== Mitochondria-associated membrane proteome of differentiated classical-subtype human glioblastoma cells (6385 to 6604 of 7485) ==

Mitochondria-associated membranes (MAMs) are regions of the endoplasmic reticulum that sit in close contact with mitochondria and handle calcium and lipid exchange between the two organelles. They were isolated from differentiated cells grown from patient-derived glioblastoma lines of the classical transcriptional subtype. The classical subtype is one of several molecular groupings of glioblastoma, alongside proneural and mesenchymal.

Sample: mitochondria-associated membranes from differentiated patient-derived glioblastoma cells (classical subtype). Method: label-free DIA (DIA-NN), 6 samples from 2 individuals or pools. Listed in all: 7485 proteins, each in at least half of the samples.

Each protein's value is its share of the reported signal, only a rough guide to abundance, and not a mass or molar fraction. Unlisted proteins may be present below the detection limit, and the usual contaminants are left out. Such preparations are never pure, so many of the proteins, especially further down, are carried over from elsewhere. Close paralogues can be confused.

rank,symbol,protein,amount (ppm),seen_in,annotated_in
6385,MED19,Mediator of RNA polymerase II transcription subunit 19,3.6,5/6,nucleus
6386,SLC22A5,Organic cation/carnitine transporter 2,3.6,4/6,cell membrane and apical cell membrane
6387,FGD1,"FYVE, RhoGEF and PH domain-containing protein 1",3.6,5/6,cytoplasm and cell projection
6388,MRFAP1,MORF4 family-associated protein 1,3.6,6/6,nucleus and cytoplasm
6389,TFPT,TCF3 fusion partner,3.6,5/6,nucleus
6390,NCK1,SH2/SH3 adapter protein NCK1,3.6,6/6,cytoplasm and endoplasmic reticulum
6391,STRADB,STE20-related kinase adapter protein beta,3.6,4/6,nucleus and cytoplasm
6392,JMY,Junction-mediating and -regulatory protein,3.6,4/6,nucleus and cytoplasmic vesicle
6393,ARIH1,E3 ubiquitin-protein ligase ARIH1,3.6,6/6,cytoplasm and nucleus
6394,DMTN,Dematin,3.6,3/6,cytoplasm and cytosol
6395,IPO13,Importin-13,3.6,6/6,cytoplasm and nucleus
6396,TRAPPC14,Trafficking protein particle complex subunit 14,3.6,6/6,cytoplasm and cytoskeleton
6397,DAGLA,Diacylglycerol lipase-alpha,3.6,3/6,cell membrane and postsynaptic density membrane
6398,RBM7,RNA-binding protein 7,3.6,6/6,nucleus and nucleoplasm
6399,ZNF655,Zinc finger protein 655,3.6,4/6,nucleus
6400,PITX1,Pituitary homeobox 1,3.6,4/6,nucleus
6401,TTC4,Tetratricopeptide repeat protein 4,3.6,6/6,nucleus and nucleoplasm
6402,HSPA4L,Heat shock 70 kDa protein 4L,3.6,4/6,cytoplasm and nucleus
6403,TDRD3,Tudor domain-containing protein 3,3.6,5/6,cytoplasm and nucleus
6404,LAMTOR2,Ragulator complex protein LAMTOR2,3.5,6/6,late endosome membrane and lysosome
6405,MICAL1,[F-actin]-monooxygenase MICAL1,3.5,6/6,cytoplasm and cytoskeleton
6406,CHST10,Carbohydrate sulfotransferase 10,3.5,5/6,Golgi
6407,METAP1D,"Methionine aminopeptidase 1D, mitochondrial",3.5,4/6,mitochondrion
6408,ARHGEF16,Rho guanine nucleotide exchange factor 16,3.5,6/6,cytoplasm
6409,TGIF1,Homeobox protein TGIF1,3.5,4/6,nucleus
6410,MED13L,Mediator of RNA polymerase II transcription subunit 13-like,3.5,6/6,nucleus
6411,HDAC6,Protein deacetylase HDAC6,3.5,5/6,cytoplasm and cytoskeleton
6412,TPCN2,Two pore channel protein 2,3.5,5/6,late endosome membrane and lysosome
6413,ARMCX6,Protein ARMCX6,3.5,4/6,mitochondrion
6414,HELZ2,3'-5' exoribonuclease HELZ2,3.5,4/6,cytoplasm
6415,COQ4,"Ubiquinone biosynthesis protein COQ4 homolog, mitochondrial",3.5,5/6,mitochondrion
6416,DENND4A,C-myc promoter-binding protein,3.5,5/6,nucleus
6417,PLSCR4,Phospholipid scramblase 4,3.5,4/6,cell membrane and nucleus
6418,MTMR12,Myotubularin-related protein 12,3.5,6/6,cytoplasm and sarcoplasmic reticulum
6419,SPIRE1,Protein spire homolog 1,3.5,5/6,cytoplasm and cytoskeleton
6420,ARMC8,Armadillo repeat-containing protein 8,3.5,6/6,nucleus and cytoplasm
6421,KNTC1,Kinetochore-associated protein 1,3.5,5/6,cytoplasm and nucleus
6422,MSL1,Male-specific lethal 1 homolog,3.5,4/6,nucleus and nucleoplasm
6423,POGK,Pogo transposable element with KRAB domain,3.5,4/6,nucleus
6424,CDC6,Cell division control protein 6 homolog,3.5,4/6,nucleus and cytoplasm
6425,ABHD4,(Lyso)-N-acylphosphatidylethanolamine lipase,3.5,4/6,
6426,MNT,Max-binding protein MNT,3.5,5/6,nucleus
6427,PSMB10,Proteasome subunit beta type-10,3.5,3/6,cytoplasm and nucleus
6428,HPSE,Heparanase,3.5,3/6,lysosome and secreted
6429,DZIP1,Cilium assembly protein DZIP1,3.5,4/6,cytoplasm and cytoskeleton
6430,ZNF524,Zinc finger protein 524,3.4,6/6,nucleus
6431,PIMREG,Protein PIMREG,3.4,5/6,nucleus and nucleolus
6432,NISCH,Nischarin,3.4,5/6,cell membrane and cytoplasm
6433,LRP11,Low-density lipoprotein receptor-related protein 11,3.4,5/6,membrane
6434,BRF1,Transcription factor IIIB 90 kDa subunit,3.4,5/6,nucleus
6435,RNF26,E3 ubiquitin-protein ligase RNF26,3.4,6/6,endoplasmic reticulum
6436,AACS,Acetoacetyl-CoA synthetase,3.4,6/6,cytoplasm and cytosol
6437,TUB,Tubby protein homolog,3.4,3/6,cytoplasm and nucleus
6438,ZNF652,Zinc finger protein 652,3.4,5/6,nucleus
6439,ATG5,Autophagy protein 5,3.4,4/6,cytoplasm and preautophagosomal structure membrane
6440,RAB38,Ras-related protein Rab-38,3.4,3/6,cell membrane and melanosome
6441,TLE3,Transducin-like enhancer protein 3,3.4,6/6,nucleus
6442,DUSP12,Dual specificity protein phosphatase 12,3.4,5/6,nucleus and cytoplasm
6443,SECISBP2L,Selenocysteine insertion sequence-binding protein 2-like,3.4,5/6,
6444,HSPA12A,Heat shock 70 kDa protein 12A,3.4,5/6,cytoplasm and nucleus
6445,CDCA3,Cell division cycle-associated protein 3,3.4,6/6,cytoplasm and cytosol
6446,TERF1,Telomeric repeat-binding factor 1,3.4,3/6,nucleus and cytoplasm
6447,UBE2L6,Ubiquitin/ISG15-conjugating enzyme E2 L6,3.4,3/6,
6448,IRAK1,Interleukin-1 receptor-associated kinase 1,3.4,5/6,cytoplasm and nucleus
6449,TMEM59L,Transmembrane protein 59-like,3.4,4/6,Golgi
6450,RTN4R,Reticulon-4 receptor,3.4,4/6,cell membrane and membrane raft
6451,BOLA2,BolA-like protein 2,3.4,3/6,cytoplasm and nucleus
6452,UBL3,Ubiquitin-like protein 3,3.4,5/6,cell membrane
6453,PPP1R15B,Protein phosphatase 1 regulatory subunit 15B,3.4,5/6,
6454,NUDT1,Oxidized purine nucleoside triphosphate hydrolase,3.3,4/6,cytoplasm and cytosol
6455,ING5,Inhibitor of growth protein 5,3.3,3/6,nucleus and chromosome
6456,SLC25A36,Solute carrier family 25 member 36,3.3,4/6,mitochondrion
6457,NTHL1,Endonuclease III-like protein 1,3.3,3/6,nucleus and mitochondrion
6458,PACS2,Phosphofurin acidic cluster sorting protein 2,3.3,4/6,endoplasmic reticulum and mitochondrion
6459,TBCA,Tubulin-specific chaperone A,3.3,4/6,cytoplasm and cytoskeleton
6460,UBE3B,Ubiquitin-protein ligase E3B,3.3,4/6,postsynaptic density
6461,NAA30,N-alpha-acetyltransferase 30,3.3,6/6,cytoplasm and nucleus
6462,RBMS2,"RNA-binding motif, single-stranded-interacting protein 2",3.3,6/6,nucleus
6463,TTC9C,Tetratricopeptide repeat protein 9C,3.3,3/6,
6464,NCDN,Neurochondrin,3.3,4/6,cytoplasm and cytosol
6465,TINF2,TERF1-interacting nuclear factor 2,3.3,4/6,nucleus and chromosome
6466,PIK3R1,Phosphatidylinositol 3-kinase regulatory subunit alpha,3.3,5/6,
6467,CBL,E3 ubiquitin-protein ligase CBL,3.3,5/6,cytoplasm and cell membrane
6468,CKAP2L,Cytoskeleton-associated protein 2-like,3.3,6/6,cytoplasm and cytoskeleton
6469,CMC2,COX assembly mitochondrial protein 2 homolog,3.3,3/6,mitochondrion
6470,ALDH1A3,Retinaldehyde dehydrogenase 3,3.3,4/6,cytoplasm
6471,GABARAPL2,Gamma-aminobutyric acid receptor-associated protein-like 2,3.3,5/6,cytoplasmic vesicle and autophagosome
6472,CDC42SE1,CDC42 small effector protein 1,3.3,6/6,cytoplasm and cytoskeleton
6473,C2orf49,Ashwin,3.3,3/6,nucleus
6474,LIAS,"Lipoyl synthase, mitochondrial",3.3,3/6,mitochondrion
6475,SOS1,Son of sevenless homolog 1,3.3,3/6,
6476,MFAP5,Microfibrillar-associated protein 5,3.3,3/6,secreted and extracellular space
6477,SALL1,Sal-like protein 1,3.3,4/6,nucleus
6478,RABL6,Rab-like protein 6,3.3,5/6,cytoplasm and nucleus
6479,IFT46,Intraflagellar transport protein 46 homolog,3.3,5/6,cytoplasm and cytoskeleton
6480,MZT2B,Mitotic-spindle organizing protein 2B,3.3,6/6,cytoplasm and cytoskeleton
6481,REV3L,DNA polymerase zeta catalytic subunit,3.3,5/6,nucleus
6482,SPRY1,Protein sprouty homolog 1,3.3,3/6,cytoplasm and membrane
6483,AKT2,RAC-beta serine/threonine-protein kinase,3.3,5/6,cytoplasm and nucleus
6484,TJAP1,Tight junction-associated protein 1,3.3,4/6,Golgi and cell junction
6485,NCK2,Cytoplasmic protein NCK2,3.3,6/6,cytoplasm and endoplasmic reticulum
6486,TM2D3,TM2 domain-containing protein 3,3.3,5/6,membrane
6487,C19orf25,UPF0449 protein C19orf25,3.2,5/6,
6488,ME1,NADP-dependent malic enzyme,3.2,4/6,cytoplasm
6489,WDR89,WD repeat-containing protein 89,3.2,6/6,
6490,E2F4,Transcription factor E2F4,3.2,5/6,nucleus
6491,UXT,Protein UXT,3.2,5/6,cytoplasm and nucleus
6492,GTSE1,G2 and S phase-expressed protein 1,3.2,6/6,cytoplasm and cytoskeleton
6493,ARAP1,"Arf-GAP with Rho-GAP domain, ANK repeat and PH domain-containing protein 1",3.2,6/6,cytoplasm and Golgi
6494,RNFT2,E3 ubiquitin-protein ligase RNFT2,3.2,4/6,membrane
6495,MBD4,Methyl-CpG-binding domain protein 4,3.2,5/6,nucleus
6496,CEP170B,Centrosomal protein of 170 kDa protein B,3.2,6/6,cytoplasm and cytoskeleton
6497,ARRB2,Beta-arrestin-2,3.2,5/6,cytoplasm and nucleus
6498,PEX19,Peroxisomal biogenesis factor 19,3.2,3/6,cytoplasm and peroxisome
6499,DEDD,Death effector domain-containing protein,3.2,4/6,cytoplasm and nucleus
6500,GMDS,"GDP-mannose 4,6 dehydratase",3.2,4/6,
6501,PAOX,Peroxisomal N(1)-acetyl-spermine/spermidine oxidase,3.2,6/6,peroxisome and cytoplasm
6502,ZNF608,Zinc finger protein 608,3.2,6/6,
6503,ZBTB21,Zinc finger and BTB domain-containing protein 21,3.2,6/6,nucleus
6504,FOXC1,Forkhead box protein C1,3.2,5/6,nucleus
6505,ATP1A3,Sodium/potassium-transporting ATPase subunit alpha-3,3.2,6/6,cell membrane
6506,CTDSPL,CTD small phosphatase-like protein,3.2,5/6,nucleus
6507,CWF19L2,CWF19-like protein 2,3.2,5/6,
6508,TKFC,Triokinase/FMN cyclase,3.2,5/6,
6509,KLC4,Kinesin light chain 4,3.2,5/6,cytoplasm and cytoskeleton
6510,SETMAR,Histone-lysine N-methyltransferase SETMAR,3.2,3/6,nucleus and chromosome
6511,CALCOCO2,Calcium-binding and coiled-coil domain-containing protein 2,3.2,4/6,cytoplasm and perinuclear region
6512,BOLA3,BolA-like protein 3,3.2,5/6,mitochondrion
6513,ALKBH1,Nucleic acid dioxygenase ALKBH1,3.2,5/6,nucleus and mitochondrion
6514,CERK,Ceramide kinase,3.2,4/6,cytoplasm and cell membrane
6515,CORO2A,Coronin-2A,3.2,3/6,
6516,LIPT2,"Octanoyl-[acyl-carrier-protein]:protein N-octanoyltransferase LIPT2, mitochondrial",3.2,4/6,mitochondrion
6517,CNOT8,CCR4-NOT transcription complex subunit 8,3.2,3/6,cytoplasm and nucleus
6518,SAE1,SUMO-activating enzyme subunit 1,3.2,5/6,nucleus
6519,MAP3K7,Mitogen-activated protein kinase kinase kinase 7,3.2,6/6,cytoplasm and cell membrane
6520,WDR77,Methylosome protein WDR77,3.2,6/6,nucleus and cytoplasm
6521,IFIT1,Antiviral innate immune response effector IFIT1,3.2,4/6,cytoplasm
6522,DNAAF2,Protein kintoun,3.2,3/6,cytoplasm and dynein axonemal particle
6523,APOBEC3F,DNA dC->dU-editing enzyme APOBEC-3F,3.2,4/6,cytoplasm and p-body
6524,SIX4,Homeobox protein SIX4,3.2,6/6,nucleus and cytoplasm
6525,PHTF2,Protein PHTF2,3.1,3/6,membrane
6526,ZNF8,Zinc finger protein 8,3.1,3/6,nucleus
6527,STK25,Serine/threonine-protein kinase 25,3.1,3/6,cytoplasm and Golgi
6528,POLR2I,DNA-directed RNA polymerase II subunit RPB9,3.1,6/6,nucleus and nucleolus
6529,DDT,D-dopachrome decarboxylase,3.1,4/6,cytoplasm
6530,FHOD3,FH1/FH2 domain-containing protein 3,3.1,4/6,cytoplasm and cytoskeleton
6531,PRDM1,PR domain zinc finger protein 1,3.1,6/6,nucleus and cytoplasm
6532,ADGRL1,Adhesion G protein-coupled receptor L1,3.1,4/6,cell membrane and cell projection
6533,SEPHS1,"Selenide, water dikinase 1",3.1,3/6,cell membrane and nucleus
6534,ADNP2,Activity-dependent neuroprotector homeobox protein 2,3.1,4/6,nucleus
6535,MED29,Mediator of RNA polymerase II transcription subunit 29,3.1,4/6,nucleus
6536,DPY30,Protein dpy-30 homolog,3.1,3/6,nucleus and Golgi
6537,AP1AR,AP-1 complex-associated regulatory protein,3.1,6/6,Golgi and late endosome
6538,IFT56,Intraflagellar transport protein 56,3.1,5/6,cell projection and cilium
6539,KIAA1549L,UPF0606 protein KIAA1549L,3.1,4/6,membrane
6540,MGAM2,Probable maltase-glucoamylase 2,3.1,4/6,membrane
6541,CBR4,3-oxoacyl-[acyl-carrier-protein] reductase,3.1,4/6,mitochondrion
6542,MACROH2A2,Core histone macro-H2A.2,3.1,4/6,nucleus and chromosome
6543,BICRA,BRD4-interacting chromatin-remodeling complex-associated protein,3.1,5/6,nucleus
6544,FOXN3,Forkhead box protein N3,3.1,4/6,nucleus
6545,PLEKHF2,Pleckstrin homology domain-containing family F member 2,3.1,6/6,early endosome membrane and endoplasmic reticulum
6546,ATP6V0A4,V-type proton ATPase 116 kDa subunit a 4,3.1,4/6,apical cell membrane and basolateral cell membrane
6547,BABAM2,BRISC and BRCA1-A complex member 2,3.1,6/6,cytoplasm and nucleus
6548,ELAPOR2,Endosome/lysosome-associated apoptosis and autophagy regulator family member 2,3.1,4/6,cell membrane
6549,TAF12,Transcription initiation factor TFIID subunit 12,3.1,6/6,nucleus
6550,TLR6,Toll-like receptor 6,3.1,4/6,cell membrane and cytoplasmic vesicle
6551,ISG20L2,Interferon-stimulated 20 kDa exonuclease-like 2,3.1,6/6,nucleus and nucleolus
6552,JRKL,Jerky protein homolog-like,3.1,4/6,nucleus
6553,ACBD4,Acyl-CoA-binding domain-containing protein 4,3,3/6,
6554,ZDHHC16,Palmitoyltransferase ZDHHC16,3,6/6,endoplasmic reticulum
6555,SMG1,Serine/threonine-protein kinase SMG1,3,6/6,nucleus and cytoplasm
6556,TACC2,Transforming acidic coiled-coil-containing protein 2,3,5/6,cytoplasm and nucleus
6557,ANKS1A,Ankyrin repeat and SAM domain-containing protein 1A,3,4/6,cytoplasm and cell projection
6558,TMEM131L,Transmembrane protein 131-like,3,4/6,cell membrane and cytoplasm
6559,PHETA1,Sesquipedalian-1,3,4/6,early endosome and recycling endosome
6560,ZNF791,Zinc finger protein 791,3,5/6,nucleus
6561,CERS1,Ceramide synthase 1,3,3/6,endoplasmic reticulum
6562,CLCN4,H(+)/Cl(-) exchange transporter 4,3,5/6,early endosome membrane and late endosome membrane
6563,EBF1,Transcription factor COE1,3,5/6,nucleus
6564,AMIGO1,Amphoterin-induced protein 1,3,4/6,cell membrane and perikaryon
6565,RAP1GDS1,Rap1 GTPase-GDP dissociation stimulator 1,3,5/6,cytoplasm and cytosol
6566,TRAF1,TNF receptor-associated factor 1,3,3/6,
6567,COMMD4,COMM domain-containing protein 4,3,5/6,cytoplasm and nucleus
6568,SARDH,"Sarcosine dehydrogenase, mitochondrial",3,3/6,mitochondrion
6569,TUBGCP6,Gamma-tubulin complex component 6,3,6/6,cytoplasm and cytoskeleton
6570,RBL2,Retinoblastoma-like protein 2,3,6/6,nucleus
6571,NID2,Nidogen-2,3,3/6,secreted and extracellular space
6572,BACE1,Beta-secretase 1,3,6/6,cell membrane and Golgi
6573,CFAP52,Cilia- and flagella-associated protein 52,3,5/6,cytoplasm and cytoskeleton
6574,ZBED5,Zinc finger BED domain-containing protein 5,3,6/6,
6575,TESK1,Dual specificity testis-specific protein kinase 1,3,5/6,cytoplasm and perinuclear region
6576,BRAT1,Integrator complex assembly factor BRAT1,3,6/6,nucleus and cytoplasm
6577,EYA3,Protein phosphatase EYA3,2.9,5/6,cytoplasm and nucleus
6578,KNSTRN,Small kinetochore-associated protein,2.9,5/6,nucleus and chromosome
6579,SP110,Sp110 nuclear body protein,2.9,5/6,nucleus
6580,SUDS3,Sin3 histone deacetylase corepressor complex component SDS3,2.9,6/6,nucleus
6581,C1QL1,C1q-related factor,2.9,5/6,secreted
6582,TRAF7,E3 ubiquitin-protein ligase TRAF7,2.9,4/6,cytoplasmic vesicle and cytoplasm
6583,AQP11,Aquaporin-11,2.9,3/6,endoplasmic reticulum and cytoplasmic vesicle membrane
6584,HSD17B6,17-beta-hydroxysteroid dehydrogenase type 6,2.9,3/6,microsome membrane and early endosome membrane
6585,WDR7,WD repeat-containing protein 7,2.9,6/6,
6586,ACD,Adrenocortical dysplasia protein homolog,2.9,5/6,nucleus and chromosome
6587,EVA1B,Protein eva-1 homolog B,2.9,6/6,membrane
6588,UBXN7,UBX domain-containing protein 7,2.9,5/6,nucleus
6589,TFEB,Transcription factor EB,2.9,4/6,nucleus and cytoplasm
6590,CHEK1,Serine/threonine-protein kinase Chk1,2.9,5/6,nucleus and chromosome
6591,RIOK2,Serine/threonine-protein kinase RIO2,2.9,5/6,cytoplasm
6592,IL17RC,Interleukin-17 receptor C,2.9,5/6,cell membrane
6593,HMGCS1,"Hydroxymethylglutaryl-CoA synthase, cytoplasmic",2.9,4/6,cytoplasm
6594,PUSL1,tRNA pseudouridine synthase-like 1,2.9,5/6,
6595,SIKE1,Suppressor of IKBKE 1,2.9,5/6,cytoplasm
6596,CUEDC1,CUE domain-containing protein 1,2.9,6/6,
6597,ARL6IP4,ADP-ribosylation factor-like protein 6-interacting protein 4,2.9,4/6,nucleus and nucleolus
6598,ZNF532,Zinc finger protein 532,2.9,3/6,nucleus
6599,IFRD1,Interferon-related developmental regulator 1,2.9,6/6,
6600,TNFRSF21,Tumor necrosis factor receptor superfamily member 21,2.9,5/6,cell membrane
6601,NUDT6,Nucleoside diphosphate-linked moiety X motif 6,2.9,5/6,cytoplasm and nucleus
6602,TBXAS1,Thromboxane-A synthase,2.9,3/6,endoplasmic reticulum
6603,SLC41A2,Solute carrier family 41 member 2,2.9,3/6,cell membrane
6604,PDSS1,All trans-polyprenyl-diphosphate synthase PDSS1,2.9,6/6,mitochondrion